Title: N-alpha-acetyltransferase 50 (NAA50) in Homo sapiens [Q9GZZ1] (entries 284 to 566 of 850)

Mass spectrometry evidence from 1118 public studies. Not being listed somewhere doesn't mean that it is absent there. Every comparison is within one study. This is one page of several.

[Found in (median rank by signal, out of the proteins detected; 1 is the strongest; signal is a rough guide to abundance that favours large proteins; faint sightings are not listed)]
  WM239A cells: #1700 of 7200 (1 study)
  tumor: #1600 of 6200 (1 study)
  HCC38 cells: #640 of 960 (1 study)
  SaOS-2 cells: #1700 of 7000 (1 study)
  ACHN cells: #1200 of 3400 (1 study)
  H441 cells: #1800 of 7600 (3 studies, 980 to 2000)
  pericytes: #1700 of 6500 (1 study)
  urothelial tumoroids: #1300 of 3800 (1 study)
  MCF-7 cells: #1400 of 4800 (28 studies, middle half 1100 to 1600)
  HFFF-TERT fibroblasts: #1700 of 6900 (2 studies, 740 to 2700)
  H1299 cells: #1800 of 7300 (3 studies, 1300 to 2100)
  MM.1S cells: #1600 of 5600 (8 studies, middle half 1200 to 1900)
  MNT-1 cells: #1600 of 5800 (2 studies, 810 to 2400)
  MCF10A cells: #1400 of 4500 (10 studies, middle half 1200 to 1600)
  HepG2 cells: #1700 of 6400 (18 studies, middle half 1600 to 2100)
  MUTZ-3 cells: #1400 of 4200 (1 study)
  bronchial epithelial cells: #1300 of 3700 (3 studies, 990 to 2300)
  kidney tubular epithelial cells: #2000 of 9200 (1 study)
  epidermis of skin equivalent: #1300 of 3700 (1 study)
  JHOC-5 cells: #1800 of 6900 (2 studies, 1400 to 2200)
  H226 cells: #1200 of 3100 (1 study)
  A-498 cells: #1600 of 5300 (2 studies, 1100 to 2000)
  OCI-Ly1 cells: #1900 of 7900 (1 study)
  BJ-5ta cells: #1700 of 6400 (1 study)
  HSB-2 cells: #1200 of 3300 (1 study)
  T cells: #1400 of 4200 (6 studies, 580 to 1700)
  MKL-1 cells (Homo sapiens with Merkel cell polyomavirus): #1300 of 3900 (1 study)
  NCI-H2030 cells: #1600 of 5600 (2 studies, 1400 to 1800)
  JJN-3 cells: #2000 of 8400 (1 study)
  H1944 cells: #1100 of 2700 (1 study)
  THP-1 macrophages: #1500 of 4800 (8 studies, middle half 1400 to 1700)
  GSC456 glioblastoma stem cells: #1800 of 7000 (1 study)
  germinal vesicle oocytes: #1700 of 6000 (1 study)
  U2OS cells: #1600 of 5200 (18 studies, middle half 1200 to 1800)
  NCI-H660 cells: #2100 of 9500 (1 study)
  LNCaP AI cells: #1800 of 6700 (1 study)
  pericytes (Homo sapiens with Severe acute respiratory syndrome coronavirus 2): #1800 of 6500 (1 study)
  fibroblasts (Homo sapiens with Murine respirovirus): #1900 of 7300 (1 study)
  LOUCY cells: #1300 of 3600 (1 study)
  NCI-H929 cells: #2000 of 8500 (1 study)
  THP-1 macrophages (Homo sapiens with Vaccinia virus): #1900 of 7200 (1 study)
  iPSC-derived dopaminergic neurons: #2000 of 8800 (1 study)
  BxPC-3 cells: #1300 of 3300 (3 studies, 1300 to 1500)
  OMM2.5 cells: #1300 of 3400 (1 study)
  HGEK-16 gingival keratinocytes (Homo sapiens with Aggregatibacter aphrophilus): #1300 of 3300 (1 study)
  iPSC-derived myoblasts: #1700 of 5700 (1 study)
  placenta barrier model: #1800 of 7000 (1 study)
  SK-MEL-28 cells: #1800 of 7000 (2 studies, 1600 to 2100)
  SNU-387 cells: #1800 of 6300 (2 studies, 1500 to 2100)
  HPAC cells: #1400 of 4300 (2 studies, 1200 to 1700)
  NBL-S cells: #1400 of 3900 (1 study)
  lymphoblastoid cells: #1300 of 3600 (2 studies, 1100 to 1500)
  BT-549 cells: #1700 of 5900 (4 studies, 1200 to 1900)
  pericytes (Homo sapiens with Human immunodeficiency virus 1 with Severe acute respiratory syndrome coronavirus 2): #1800 of 6500 (1 study)
  Hs68 cells: #760 of 1200 (1 study)
  testis: #1700 of 5700 (1 study)
  brain microvascular endothelial cells: #1600 of 4900 (5 studies, 950 to 1800)
  jejunal enteroids: #1800 of 6700 (1 study)
  HEK293A cells: #1500 of 4400 (1 study)
  fibroblasts: #1900 of 6800 (5 studies, 1100 to 2300)
  TEX cells: #1900 of 6800 (1 study)
  HGEK-16 gingival keratinocytes (Homo sapiens with Aggregatibacter aphrophilus with Aggregatibacter actinomycetemcomitans): #1300 of 3300 (1 study)
  patient-derived glioblastoma cells: #1500 of 4100 (1 study)
  NCI-H23 cells: #1800 of 6100 (2 studies, 1400 to 2200)
  LN-229 cells: #1200 of 2900 (1 study)
  C-28/I2 cells: #1400 of 3800 (1 study)
  2-cell embryo: #1800 of 6100 (1 study)
  memory T cells: #1700 of 5500 (1 study)
  soleus muscle: #1600 of 4700 (2 studies, 1500 to 1700)
  ML-2 cells: #1800 of 5800 (1 study)
  lung microvascular endothelial cells: #1600 of 4600 (1 study)
  IMR-90 cells: #2000 of 7500 (1 study)
  Huh-7 Lunet cells: #1200 of 2700 (1 study)
  KARPAS-45 cells: #1300 of 3400 (1 study)
  BeWo b30 cells: #1500 of 4000 (1 study)
  NCI-H1568 cells: #2000 of 7200 (1 study)
  HGEK-16 gingival keratinocytes (Homo sapiens with Aggregatibacter actinomycetemcomitans): #1300 of 3300 (1 study)
  786-O cells: #1100 of 2200 (1 study)
  pancreatic cancer cells: #2000 of 7000 (2 studies, 1300 to 2600)
  KYSE-270 cells: #2100 of 8300 (1 study)
  iPSC-derived cardiac cells: #1900 of 6800 (1 study)
  SK-HEP-1 cells: #1400 of 3600 (1 study)
  Caco-2 cells (Homo sapiens with Severe acute respiratory syndrome coronavirus 2): #1700 of 5100 (4 studies, 790 to 2100)
  alveolar type 2 epithelial cells: #1200 of 2600 (1 study)
  aortic endothelial cells: #1800 of 6100 (2 studies, 1300 to 2300)
  glioblastoma cells: #1700 of 5400 (4 studies, 1300 to 2400)
  iPSC-derived midbrain progenitor cells: #1900 of 6700 (1 study)
  Expi293F cells: #1400 of 3400 (1 study)
  HFFF-TERT fibroblasts (Homo sapiens with human cytomegalovirus): #1800 of 5800 (1 study)
  prostate cancer organoids: #2000 of 7100 (1 study)
  COR-L24 cells: #2200 of 8500 (1 study)
  enteroids: #1900 of 6300 (1 study)
  Caki-2 cells: #1400 of 3300 (1 study)
  SEM cells: #2100 of 8100 (1 study)
  HGEK-16 gingival keratinocytes: #1300 of 3100 (1 study)
  CD4+CCR6+ T cells: #1700 of 5000 (1 study)
  SUIT-2 cells: #1100 of 2300 (2 studies, 1100 to 1200)
  stratum corneum: #1400 of 3500 (1 study)
  lentoid bodies: #2200 of 8700 (1 study)
  PL45 cells: #1200 of 2500 (1 study)
  naive T cells: #1800 of 5400 (1 study)
  valve interstitial cells: #2100 of 7600 (1 study)
  H4 cells: #1700 of 5100 (1 study)
  ovarian clear cell carcinoma cells: #1900 of 6100 (1 study)
  RD cells: #2100 of 7700 (2 studies, 1100 to 3100)
  neural stem cell spheroids: #1200 of 2600 (1 study)
  teratoma: #1400 of 3400 (1 study)
  mammary xenograft tumor (Homo sapiens with Mus musculus): #2200 of 8100 (1 study)
  LNCaP cells: #1900 of 6100 (6 studies, 1100 to 2400)
  SK-OV-3 cells: #1500 of 3900 (5 studies, 450 to 1800)
  GAMG cells: #2000 of 7000 (2 studies, 1300 to 2800)
  451Lu cells: #1500 of 4000 (1 study)
  NCH82 cells: #1200 of 2600 (1 study)
  Calu-3 cells (Homo sapiens with Severe acute respiratory syndrome coronavirus 2): #2100 of 7400 (3 studies, 1900 to 2700)
  UMRC-2 cells: #1200 of 2400 (1 study)
  brain endothelial cells: #2300 of 8500 (1 study)
  liver sinusoidal endothelial cells: #2000 of 6800 (1 study)
  H1792 cells: #1300 of 2900 (1 study)
  Huh7 xenograft tumor (Homo sapiens with Mus musculus): #1600 of 4400 (1 study)
  myotubes: #1500 of 3500 (2 studies, 1000 to 1900)
  H460 cells: #1700 of 4800 (2 studies, 1600 to 1900)
  iPSC-derived midbrain dopaminergic neurons: #2000 of 6800 (2 studies, 1400 to 2700)
  WPMY-1 cells: #1400 of 3100 (1 study)
  skin fibroblasts: #1700 of 4500 (6 studies, 1400 to 2100)
  Caki-1 cells: #1300 of 2800 (2 studies, 1100 to 1500)
  CaOV3 cells: #1800 of 5000 (1 study)
  KBM-7 cells: #2200 of 7500 (1 study)
  SCaBER cells: #1800 of 5400 (1 study)
  pancreatic duct-like organoids: #1800 of 5200 (2 studies, 1500 to 2100)
  U251 cells: #1900 of 5400 (3 studies, 1800 to 2000)
  gingival fibroblasts (Homo sapiens with Human alphaherpesvirus 1): #1800 of 5200 (1 study)
  HFF-1 cells (Homo sapiens with Human betaherpesvirus 5): #1800 of 5100 (1 study)
  dental pulp stem cells: #1700 of 4400 (1 study)
  induced neurons: #1900 of 5900 (5 studies, 1100 to 2200)
  tonsil: #1800 of 5000 (1 study)
  DAOY cells: #2000 of 5900 (2 studies, 1600 to 2300)
  oral squamous cell carcinoma: #1700 of 4600 (1 study)
  bone marrow plasma cells: #1800 of 4900 (2 studies, 1200 to 2400)
  BT40 cells: #1700 of 4600 (1 study)
  H1975 cells: #1400 of 3000 (1 study)
  AMO-1 cells: #1600 of 3900 (2 studies, 850 to 2400)
  HFFF-TERT fibroblasts (Homo sapiens with Human betaherpesvirus 5): #2100 of 7000 (2 studies, 1800 to 2500)
  myoblasts: #1300 of 2700 (2 studies, 1000 to 1600)
  A549 cells (Homo sapiens with Human adenovirus C serotype 5): #1900 of 5600 (1 study)
  gastric cancer cell lines: #2200 of 7500 (1 study)
  monocyte-derived macrophages: #1900 of 5700 (6 studies, 960 to 3600)
  SW1463 cells: #2400 of 8600 (1 study)
  iPSC-derived neurons: #2100 of 6800 (6 studies, 570 to 2200)
  limbal epithelial stem cells: #1700 of 4100 (1 study)
  KM12 cells: #1900 of 5500 (2 studies, 1400 to 2400)
  H1688 cells: #1200 of 2200 (1 study)
  tumor interstitial fluid: #1200 of 2200 (1 study)
  blastocyst: #2000 of 5800 (1 study)
  SUP-T1 cells: #1400 of 2700 (2 studies, 1200 to 1500)
  pelvis bone marrow: #1900 of 5500 (1 study)
  AGS cells: #1900 of 5300 (3 studies, 1400 to 2400)
  MCF7-TR cells: #1500 of 3100 (1 study)
  bone marrow stromal stem cells: #1600 of 3700 (1 study)
  podocytes: #1400 of 2900 (1 study)
  melanoma: #2200 of 7300 (3 studies, 970 to 3100)
  activated CD4+ T cells: #1500 of 3400 (1 study)
  dermal lymphatic endothelial cells: #1800 of 4600 (1 study)
  iPSC-derived macrophages: #1900 of 5300 (3 studies, 1600 to 1900)
  WaGa cells (Homo sapiens with Merkel cell polyomavirus): #1700 of 4200 (1 study)
  hepatic progenitor cells: #1500 of 3400 (1 study)
  iPSC-derived microglia: #2100 of 6500 (3 studies, 1400 to 2300)
  meibomian gland carcinoma cells: #1600 of 3800 (1 study)
  articular chondrocytes: #2200 of 7200 (1 study)
  patient-derived tumoroids: #2200 of 6600 (1 study)
  LGG275 astrocytoma cells: #1900 of 5300 (1 study)
  bone marrow: #1600 of 3800 (2 studies, 1200 to 2100)
  SU.86.86 cells: #2400 of 7900 (1 study)
  granulosa cells: #1800 of 4600 (3 studies, 1600 to 2800)
  liver metastasis: #2200 of 7000 (1 study)
  glioblastoma stem cells: #1600 of 3400 (1 study)
  adipose-derived stem cells: #1500 of 3100 (1 study)
  coronary artery smooth muscle cells: #1600 of 3600 (2 studies, 1600 to 1700)
  skeletal muscle: #1500 of 3100 (8 studies, middle half 1300 to 1800)
  dermal fibroblasts: #2100 of 5700 (9 studies, middle half 1900 to 2200)
  CD4+ CAR-T cells: #2000 of 5100 (1 study)
  urothelial tumor cells: #1700 of 3700 (1 study)
  HaCaT cells (Homo sapiens with Human alphaherpesvirus 1): #2100 of 5800 (1 study)
  iPSC-derived neural cells: #2500 of 8300 (1 study)
  VCaP cells: #2200 of 6300 (2 studies, 1500 to 2800)
  SK-MEL-239 cells: #1900 of 4700 (1 study)
  OV231 cells: #2300 of 7200 (1 study)
  low-grade serous ovarian cancer cells: #1600 of 3400 (1 study)
  Capan-2 cells: #1400 of 2400 (3 studies, 1200 to 2000)
  EGI-1 cells: #2100 of 5800 (1 study)
  endothelial colony forming cells: #2500 of 8300 (1 study)
  kidney endothelial cells: #2600 of 8500 (1 study)
  bone marrow leukemic blasts: #1300 of 2200 (1 study)
  92-1 cells: #1500 of 2900 (1 study)
  induced regulatory T cells: #1600 of 3500 (1 study)
  bone marrow mesenchymal progenitor cells: #1600 of 3500 (1 study)
  TT cells: #2500 of 8100 (1 study)
  iPS cells: #1700 of 3800 (4 studies, 1300 to 2000)
  internal thoracic artery endothelial cells: #1500 of 3000 (1 study)
  C1R cells: #1300 of 2200 (1 study)
  2102Ep cells: #1600 of 3200 (1 study)
  DKFZ-BT40 cells: #2100 of 5600 (1 study)
  ERα-CALUX cells: #1900 of 4700 (1 study)
  HMC3 cells: #2500 of 8100 (2 studies, 1900 to 3200)
  skin-derived mast cells: #1800 of 4100 (1 study)
  Caco-2 cells: #2100 of 5200 (5 studies, 1100 to 2600)
  NCI-H838 cells: #1600 of 3100 (1 study)
  umbilical vein endothelial cells: #2100 of 5600 (4 studies, 1300 to 2700)
  PEO1 cells: #2300 of 6300 (1 study)
  SW480 and SW620 cells: #1700 of 3700 (1 study)
  MKN cells: #1400 of 2200 (1 study)
  HFE145 cells: #1400 of 2400 (1 study)
  iPSC-derived cardiomyocytes: #2200 of 6100 (6 studies, 1000 to 2700)
  ovarian tumor: #2500 of 7300 (3 studies, 2300 to 3500)
  colon organoids: #2000 of 4800 (2 studies, 1500 to 2500)
  NB4 cells: #2000 of 4900 (2 studies, 1600 to 2400)
  iPSC-derived podocytes: #1700 of 3400 (1 study)
  CD8+ T cells: #1500 of 2500 (2 studies, 1400 to 1500)
  Hs 766T cells: #1400 of 2400 (2 studies, 1300 to 1600)
  blood: #1700 of 3400 (1 study)
  trophectoderm stem cells: #1600 of 3000 (1 study)
  peripheral blood leukocytes: #1900 of 4100 (1 study)
  skin tumor: #2400 of 6500 (1 study)
  epidermis: #1500 of 2600 (1 study)
  peripheral blood mononuclear cells: #2300 of 6100 (4 studies, 1600 to 2400)
  pancreatic neuroendocrine neoplasm: #2400 of 7000 (1 study)
  iPSC-derived retinal pigment epithelium: #2600 of 7600 (1 study)
  SK-N-SH cells (Homo sapiens with West Nile virus): #1700 of 3200 (1 study)
  esophagus: #2000 of 4600 (4 studies, 1100 to 2300)
  KURAMOCHI cells: #2100 of 5100 (1 study)
  mature monocyte-derived dendritic cells (Homo sapiens with human herpesvirus 2): #1800 of 3800 (1 study)
  cardiac endothelial cells: #2700 of 8400 (1 study)
  SK-N-SH cells (Homo sapiens with Japanese encephalitis virus): #1700 of 3200 (1 study)
  stem cell-derived islets: #2000 of 4700 (1 study)
  cardiac organoids: #2100 of 5200 (2 studies, 1600 to 2700)
  organotypic epidermis: #2400 of 6700 (1 study)
  ARPE-19 cells: #2400 of 6600 (2 studies, 2100 to 2800)
  lung endothelial cells: #2700 of 8500 (1 study)
  blood platelets: #1800 of 3700 (2 studies)
  C3A cells: #1800 of 3400 (1 study)
  HPAF-II cells: #1900 of 3800 (2 studies, 1600 to 2100)
  lung adenocarcinoma cells: #2500 of 7100 (2 studies, 2100 to 3000)
  iPSC-derived endothelial cells: #2500 of 6700 (1 study)
  NUGC cells: #1400 of 2200 (1 study)
  cardiac fibroblasts: #1700 of 3200 (2 studies)
  SF188 cells: #1600 of 2800 (1 study)
  exocrine pancreas: #2300 of 5800 (2 studies, 1800 to 2800)
  intestinal organoid monolayers (Homo sapiens with microbial community): #2400 of 6300 (1 study)
  melanoma tumor: #1600 of 2700 (1 study)
  foreskin fibroblasts: #1700 of 3000 (3 studies, 1100 to 2100)
  monocyte-derived mature dendritic cells (Homo sapiens with Human alphaherpesvirus 2): #1900 of 3900 (1 study)
  breast tumor: #2200 of 5000 (2 studies, 1900 to 2500)
  SK-N-SH cells: #1800 of 3300 (1 study)
  astrocytes: #2000 of 4000 (3 studies, 1400 to 3100)
  Calu-3 cells: #2700 of 7400 (2 studies, 2200 to 3200)
  OE33 cells: #2300 of 5500 (1 study)
  myoblasts (Homo sapiens with Zika virus): #1800 of 3300 (1 study)
  hippocampus: #2000 of 4100 (1 study)
  IGROV1 cells: #2300 of 5200 (1 study)
  OVSAHO cells: #2200 of 5000 (1 study)
  liver endothelial cells: #2900 of 8400 (1 study)
  aortic smooth muscle cells: #2300 of 5300 (1 study)
  dentate gyrus: #2200 of 4900 (1 study)
  blood outgrowth endothelial cells: #2900 of 8300 (1 study)
  pluripotent stem cell-derived neurons: #2100 of 4100 (1 study)
  induced hepatocytes: #2500 of 5900 (1 study)
  MKN45 cells: #1600 of 2400 (1 study)
  nasal epithelium ALI culture (Homo sapiens with Severe acute respiratory syndrome coronavirus 2): #2100 of 4300 (1 study)
  platelets: #1900 of 3500 (3 studies, 1900 to 2000)
  triple-negative breast cancer cells: #1600 of 2300 (1 study)
  DKFZ-BT66 cells: #2500 of 5700 (1 study)
  pheochromocytoma cells: #2000 of 3600 (1 study)
  synovial membrane: #2800 of 7000 (1 study)
  monocyte-derived mature dendritic cells: #2100 of 3900 (1 study)
  gingival crevicular fluid (Homo sapiens with microbial community): #1600 of 2500 (1 study)
  KGN cells: #2100 of 4100 (3 studies, 1700 to 2100)
  IMR-32 cells: #1900 of 3200 (1 study)
  colorectal tumor: #2600 of 6100 (3 studies, 1800 to 2800)
  nasal epithelium ALI culture: #2200 of 4300 (1 study)
  medulloblastoma: #2900 of 7700 (2 studies, 2600 to 3300)
  NUGC-4 cells: #1600 of 2300 (1 study)
  THP-1 cells (Homo sapiens with Mycobacterium marinum): #1900 of 3100 (1 study)
  frontal cortex: #2500 of 5500 (2 studies, 2400 to 2600)
  sperm: #2400 of 5000 (5 studies, 1100 to 3700)